Title: SCO2168 (PspA/IM30 family protein) in Streptomyces coelicolor

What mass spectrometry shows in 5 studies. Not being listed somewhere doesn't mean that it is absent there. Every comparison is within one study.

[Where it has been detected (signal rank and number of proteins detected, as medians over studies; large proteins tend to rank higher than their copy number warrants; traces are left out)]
• cultured cells | #470 of 1900 (4 studies, 380 to 670)

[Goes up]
• 41 h vs 29 h after inoculation (after vs before phosphate depletion), in mycelium of Streptomyces coelicolor M145 from batch fermentations: 1.9x (n=3)
• 65 h vs 33 h after inoculation (after vs before phosphate depletion), in mycelium of Streptomyces coelicolor M1152 from batch fermentations: 1.8x (n=3)
• strain 8H1B vs wild type, in Streptomyces coelicolor colonies grown on SFM agar: 1.6x (n=3)
• strain 9H1B vs wild type, in Streptomyces coelicolor colonies grown on SFM agar: 1.5x (n=3)
• tetracycline (0.25 µg/ml, 2 h) vs untreated, in wild type, in 70S ribosome fractions from wild-type Streptomyces coelicolor A3(2) cells: 2.9x (n=4)

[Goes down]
• wblC deletion vs wild type, both treated with tetracycline, in 70S ribosome fractions from Streptomyces coelicolor A3(2) wblC deletion mutant cells vs 70S ribosome fractions from wild-type Streptomyces coelicolor A3(2) cells: 2.8x (n=4)